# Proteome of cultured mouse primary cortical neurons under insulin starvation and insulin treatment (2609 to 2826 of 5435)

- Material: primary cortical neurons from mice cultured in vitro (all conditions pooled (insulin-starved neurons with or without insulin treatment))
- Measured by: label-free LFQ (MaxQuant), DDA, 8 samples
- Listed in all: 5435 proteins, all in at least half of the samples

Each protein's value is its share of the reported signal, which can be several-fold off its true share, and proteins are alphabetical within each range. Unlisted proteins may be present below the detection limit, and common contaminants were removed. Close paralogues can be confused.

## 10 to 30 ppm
- Acad8
- Acadvl
- Acbd5
- Acot8
- Acsf3
- Agap1
- Ak4
- Akap8
- Alad
- Aldh9a1
- Ankmy2
- Ankrd13d
- Arfrp1
- Atad2b
- Atf6b
- Atg3
- Atp1a2
- B3gat3
- Bcl11a
- Bcr
- Bpnt1
- Brd2
- Brsk1
- Camk2d
- Camsap2
- Ccdc6
- Ccz1
- Cdk11b
- Cdkn1b
- Chmp6
- Chn1
- Cisd2
- Cnot11
- Cnot7
- Cnpy3
- Cntfr
- Commd3
- Coro7
- Cpne1
- Cracd
- Crat
- Cryzl1
- Ctr9
- Ctsa
- Ctsl
- Cyfip1
- Czib
- Ddx50
- Dhcr24
- Dhrs4
- Dhx38
- Dhx57
- Dip2c
- Dnajc3
- Dpagt1
- Dtd1
- Eea1
- Ei24
- Eif2a
- Emc10
- Eml1
- Eml4
- Ep400
- Ephx1
- Exoc7
- FAM120A
- Fam3c
- Fam98a
- Far1
- Fig4
- Gadd45gip1
- Gar1
- Gcsh
- Gfpt1
- Ggh
- Glul
- Gramd1b
- Gstz1
- Haghl
- Hars2
- Hmbs
- Hook3
- Impdh1
- Ints14
- Isca1
- Katnal1
- Lgals1
- Lman2l
- Lsm14a
- Lyar
- Lyrm7
- Maged2
- Maip1
- Manbal
- Maz
- Mccc1
- Mcee
- Mcm2
- Mdc1
- Mien1
- Mmut
- Mpped2
- Mrpl14
- Mrpl3
- Mrpl38
- Mrpl43
- Mrpl47
- Mrpl50
- Mrpl57
- Mrpl58
- Mrps14
- Mrps23
- Mrps24
- Mrps27
- Mtg1
- Mthfd1l
- Mtor
- Myh14
- Naa25
- Naa50
- Nectin1
- Nip7
- Nipa1
- Nsun2
- Nt5c3a
- Nubpl
- Nucb2
- Nup37
- Parn
- Pcdh1
- Pcdhga4
- Pcyt1b
- Pdcd10
- Pdcl3
- Pde6d
- Pdp1
- Pef1
- Pgm1
- Pgm2l1
- Phldb1
- Pip4p1
- Pip5k1c
- Pisd
- Pls3
- Pon2
- Ppm1b
- Ppp1r2
- Ppp4r1
- Ppp6r1
- Prpf31
- Prpf38a
- Ptk2
- Pum1
- Q91WE4 UPF0729 protein C18orf32 homolog
- Rab4b
- Rab9b
- Rbfox2
- Rbm15b
- Rbm17
- Rbm22
- Rbp1
- Rgma
- Rrs1
- Sacs
- Sars2
- Scai
- Scrib
- Selenoi
- Sephs1
- Slc39a10
- Slc39a7
- Smap2
- Smarcd1
- Smc2
- Smndc1
- Smpd1
- Snap29
- Spcs3
- Spock1
- Spr
- Srp9
- Srr
- Ssbp2
- Stau1
- Stk24
- Sun2
- Supv3l1
- Syne2
- Tacc2
- Tbc1d10b
- Tcea1
- Them4
- Thoc1
- Thoc5
- Tia1
- Timm23
- Tmem126a
- Tmem181a
- Tmem87a
- Tmem9b
- Tmsb15l
- Tpp1
- Trip12
- Ttl
- Txndc9
- Ubl4a
- Ubp1
- Ubr5
- Uck2
- Uqcc1
- Vps25
- Wasf3
- Wbp11
- Wdr13
- Wnk1
- Yy1/Yy2
- Zc3h14
- Znrd2